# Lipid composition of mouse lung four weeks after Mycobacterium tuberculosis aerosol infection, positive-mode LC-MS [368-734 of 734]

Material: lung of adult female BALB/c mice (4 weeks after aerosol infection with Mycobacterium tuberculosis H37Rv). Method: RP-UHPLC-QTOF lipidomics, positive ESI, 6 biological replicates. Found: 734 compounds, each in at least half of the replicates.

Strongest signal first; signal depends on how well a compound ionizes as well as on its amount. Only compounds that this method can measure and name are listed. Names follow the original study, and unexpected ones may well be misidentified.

368. PE O-18:2_22:5
369. TG 16:1_16:2_16:0
370. PE 18:2_18:1
371. TG 16:1_16:1_16:1
372. TG 16:0_12:0_18:1
373. TG 18:2_14:1_16:0
374. TG 16:1_18:1_14:1
375. TG 16:0_18:1_12:0
376. TG 16:1_18:2_14:0
377. TG 18:2_14:0_16:1
378. TG 18:2_16:1_14:0
379. TG 14:1_16:0_16:0
380. TG 20:2_16:0_20:2
381. TG 14:0_14:0_18:1
382. TG 14:0_18:1_14:0
383. TG 14:0_16:0_16:1
384. TG 16:1_16:0_14:0
385. TG 20:3_20:1_16:0
386. PC 38:1
387. PS 16:0_20:4
388. PC 40:7
389. PC O-34:0
390. PG 18:0_18:2
391. TG 18:2_18:3_20:1
392. DG 18:1_18:3
393. PE 38:5
394. PS 42:9
395. TG 20:4_18:1_18:2 or TG 22:5_18:2_16:0
396. PI 16:1_18:2
397. PG 16:0_20:4
398. CAR 14:0
399. PE O-16:1_18:2
400. Cer 18:1;O2/25:1
401. PE O-18:1_22:4
402. MG 18:2
403. PG 16:0_22:6
404. DG 18:2_18:2
405. PE O-16:1_24:4
406. TG 16:0_20:3_20:3
407. FA 21:0
408. BMP 16:0_20:4
409. TG 18:2_18:1_18:4
410. HexCer 18:1;O2/24:1
411. TG 16:0_16:0_20:4
412. TG 20:4_18:1_18:0
413. TG 20:4_18:0_18:1
414. TG 18:3_18:3_18:1
415. TG 18:2_18:2_18:3
416. PE O-18:2_18:1
417. Cer 18:1;O2/22:0
418. TG 18:2_18:3_18:2
419. TG 22:5_18:0_16:0
420. TG 18:3_18:2_18:2
421. LPC 22:5
422. PE 18:0_20:3
423. PC 38:4
424. PC 20:0_16:0
425. PE 42:8
426. TG 16:0_14:0_18:0
427. TG 22:6_18:2_18:1
428. DG 18:1_22:6
429. PC 36:5
430. TG 18:0_12:0_18:0
431. FA 24:1
432. TG 16:0_20:3_22:6
433. TG 15:0_15:0_18:0
434. TG 15:0_16:0_17:0
435. TG 17:0_14:0_17:0
436. TG 18:1_20:4_20:4
437. TG 16:0_20:4_22:5
438. TG 22:5_16:0_20:4
439. TG 16:0_16:0_16:0
440. TG 22:6_18:2_18:0
441. TG 18:0_20:4_20:4
442. TG 20:3_18:2_20:3
443. LPC 20:5
444. TG 18:2_22:5_18:2
445. TG 22:6_18:1_18:1
446. PE O-16:1_20:5
447. TG 18:1_20:4_20:3
448. Cer 18:0;O2/23:0
449. PS 18:0_22:4
450. PC 39:0
451. SM 18:2;O2/24:0
452. PC 37:4
453. PI 16:0_20:4
454. PE 42:7
455. TG 18:0_18:0_18:1
456. PE O-18:1_20:3
457. TG 17:1_17:1_17:1
458. DG 18:0_22:6
459. TG 18:1_18:1_20:3
460. FA 33:0
461. PC 28:0
462. SM 18:0;O2/18:0
463. PC 42:4
464. FA 18:4;O
465. TG 17:1_16:1_18:1
466. TG 16:1_18:1_17:1
467. TG 22:5_18:1_18:1
468. FA 28:7
469. TG 18:1_20:0_18:1
470. PC O-30:0
471. CAR 18:2
472. PE O-20:1_22:6
473. SM 18:1;O2/15:0
474. PC O-40:4
475. SPB 18:1;O2
476. DG 16:0_16:1
477. Cer 18:0;O2/18:0
478. PC O-36:1
479. PC 40:2
480. CAR 4:0
481. TG 16:0_14:0_16:0
482. TG 14:0_16:0_16:0
483. TG 16:0_17:0_13:0
484. TG 16:0_16:0_14:0
485. TG 16:0_15:0_15:0
486. TG 14:0_14:0_18:0
487. SM 18:2;O2/20:0
488. FA 18:0;O
489. PC 34:4
490. LPE 22:5
491. FA 17:1
492. PC 42:5
493. TG 18:1_17:0_16:2
494. PE O-18:2_20:5
495. FA 24:0
496. LPC 20:3
497. SM 18:1;O2/21:0
498. PC 38:7
499. FA 19:0
500. FA 16:0;O
501. TG 12:0_18:2_16:0
502. TG 16:0_12:0_18:2
503. TG 14:0_16:1_16:1
504. TG 14:0_14:0_18:2
505. TG 14:0_14:1_18:1
506. TG 14:0_18:2_14:0
507. TG 15:1_15:1_16:0
508. PC O-36:2
509. DG 18:1_20:3
510. TG 18:1_16:1_12:0
511. TG 18:1_18:1_20:0
512. TG 4:0_18:0_16:1
513. PE O-16:1_16:1
514. SM 18:2;O2/23:0
515. TG 16:0_16:1_17:1
516. SM 18:0;O2/22:0
517. TG 16:0_17:1_16:0
518. PE 18:1_18:1
519. TG 18:1_4:0_16:0
520. TG 16:0_15:0_18:1
521. PI 16:0_22:5
522. PI 22:5_16:0
523. PE 19:1_24:0
524. DG 18:0_22:5
525. TG 16:0_16:0_17:1
526. CAR 16:1
527. TG 16:0_17:0_16:1
528. SM 18:2;O2/18:0
529. DG 20:1_20:4
530. DG 16:0_22:4
531. DG 18:1_22:4
532. DG 18:0_20:3
533. Cer 18:1;O2/20:0
534. MG 20:3
535. PE O-18:1_18:2
536. SM 18:1;O2/17:0
537. PE 38:8
538. PC 40:1
539. DG 18:0_22:4
540. FA 22:1
541. PC 39:6
542. PC 35:0
543. PC 42:3
544. TG 14:0_12:0_18:1
545. TG 16:0_14:1_14:0
546. SM 18:1;O2/26:1
547. DG 20:4_20:4
548. DG 18:2_22:6
549. PI 20:4_18:1
550. TG 16:0_12:0_16:1
551. PI 18:1_20:4
552. HexCer 18:1;O2/24:0
553. PC 19:2_18:3
554. SM 18:2;O2/25:0
555. Cer 18:0;O2/24:1
556. PC 40:3
557. TG 16:0_10:0_18:1
558. TG 14:0_16:1_14:0
559. TG 14:0_14:1_16:0
560. PE O-20:1_22:5
561. TG 14:0_14:0_16:1
562. PE 16:0_16:1
563. PC 18:0_20:5
564. DG 18:2_18:3
565. TG 12:0_14:0_6:0
566. PG 22:5_16:0
567. HexCer 18:1;O2/16:0
568. TG 16:0_4:0_18:1
569. TG 18:0_16:1_10:0
570. TG 16:1_18:3_18:2
571. PE O-20:2_18:1
572. PC 22:6_22:6
573. SM 18:1;O2/25:0
574. TG 16:1_18:4_18:1
575. Cer 18:0;O2/20:0
576. SM 18:0;O2/20:0
577. TG 12:0_10:0_14:0
578. FA 13:0
579. TG 18:2_18:3_16:1
580. TG 20:4_16:1_16:1
581. FAHFA 2:0/20:4
582. CAR 20:4
583. PG 16:0_16:1
584. PC 42:2
585. TG 18:2_18:1_16:3
586. SM 18:1;O2/19:0
587. SM 41:0;O2
588. Cer 18:1;O2/23:0
589. PC 22:0_16:0
590. TG 18:2_16:0_18:4
591. Cer 18:2;O2/22:0
592. TG 18:0_18:1_18:0
593. TG 18:1_16:0_4:0
594. TG 18:1_18:0_18:0 or TG 18:1_20:0_16:0
595. TG 18:1_16:0_20:0
596. TG 18:1_18:3_18:1
597. PE O-18:3_20:4
598. PI 32:0
599. Cer 18:1;O2/19:0
600. PC 42:1
601. PI 16:0_22:6
602. DG 18:0_18:1
603. PC O-30:1
604. PE O-20:1_20:4
605. TG 10:0_14:0_18:0
606. TG 12:0_12:0_18:0
607. TG 10:0_16:0_16:0
608. TG 12:0_14:0_16:0
609. TG 14:0_14:0_14:0
610. PG 18:1_18:2
611. PG 20:0_18:5
612. PG 18:0_20:4
613. PC 32:3
614. PI 18:0_22:6
615. PG 18:1_20:4
616. PG 16:0_22:5
617. SM 18:2;O2/22:1
618. HexCer 18:1;O2/22:0
619. DG 14:0_18:1
620. LPC 22:4
621. DG 16:1_18:2
622. PC 36:6
623. Cer 18:0;O2/25:0
624. PI 16:0_18:2
625. Cer 18:1;O2/18:0
626. TG 16:0_8:0_12:0
627. Cer 18:0;O2/18:1
628. TG 16:0_4:0_16:0
629. MG 22:6
630. PC 42:10
631. PC 29:0
632. FA 18:1;O
633. TG 16:1_8:0_16:1
634. TG 6:0_18:2_16:0
635. TG 16:0_16:0_4:0
636. Cer 16:0;O2/18:2
637. TG 18:1_16:1_6:0
638. Cer 18:2;O2/16:0
639. TG 16:0_10:0_10:0
640. TG 18:1_18:1_4:0
641. TG 14:0_18:0_12:0
642. Cer 18:0;O2/16:0
643. TG 14:0_14:0_16:0
644. TG 14:0_16:0_14:0
645. TG 16:0_12:0_16:0
646. SM 51:0;O2
647. TG 12:0_12:0_12:0
648. TG 14:0_12:0_18:0 or TG 16:0_14:0_14:0
649. PC 39:4
650. Cer 18:0;O2/24:0
651. TG 18:2_18:4_16:0
652. LPE 18:0
653. PC 40:0
654. LPG 16:0
655. PE O-16:1_16:0
656. DG 16:0_16:0
657. BMP 22:6_22:6
658. PS 38:6
659. PG 22:6_22:6
660. PG 18:1_22:6
661. BMP 18:1_22:6
662. LPC 17:0
663. LPE 22:4
664. LPC 14:0
665. TG 16:0_18:0_16:0 or TG 16:0_17:0_17:0
666. Cer 18:2;O2/25:0
667. TG 16:0_16:0_18:0
668. SM 18:1;O2/14:0
669. Cer 19:0;O2/24:2
670. PE O-18:0
671. Cer 18:0;O2/22:0
672. PS 40:2
673. PE O-18:1_22:3
674. PI 34:1
675. PE O-18:0_22:4
676. FA 16:1;O
677. LPS 18:0
678. FA 14:0;O
679. LPC 20:2
680. DG 16:0_18:3
681. Cer 18:1;O2/17:0
682. PI 36:3
683. SM 18:0;O2/24:0
684. PG 18:2_22:6
685. PE O-16:0
686. LPE 16:0
687. PG 22:6_18:2
688. BMP 18:2_22:6
689. PE 32:0
690. Cer 18:2;O2/20:0
691. Cer 18:2;O2/26:1
692. Cer 18:2;O2/24:2
693. Cer 18:0;O2/25:1
694. Cer 18:1;O2/25:0
695. LPE O-16:1 or LPE P-16:0
696. CAR 14:1
697. PG 16:0_20:5
698. Cer 18:1;O2/14:0
699. CAR 20:1
700. DG 17:0_20:4
701. Cer 18:1;O2/26:0
702. CAR 6:0
703. FA 36:0
704. Cer 18:0;O2/26:1
705. LPC 19:0
706. FA 12:2;O
707. PC O-36:3
708. LPC 24:0
709. CAR 12:0
710. PG 20:4_20:4
711. FA 18:1
712. CAR 20:0
713. LPC 20:1
714. PG 20:4_22:6
715. PI 18:0_22:5
716. FAHFA 2:0/22:0
717. LPC 20:0
718. FA 20:4
719. Cer 18:2;O2/18:0
720. PS 21:2_18:1
721. MG 20:4
722. LPE 18:1
723. PG 14:0_16:0
724. FA 20:1
725. LPE O-18:1 or LPE P-18:0
726. CE 22:6
727. BMP 20:4_22:6
728. FA 12:1;O
729. CE 18:2
730. FA 20:5
731. Cer 18:1;O2/15:0
732. Cer 18:1;O2/21:0
733. FA 20:2
734. LPI 18:0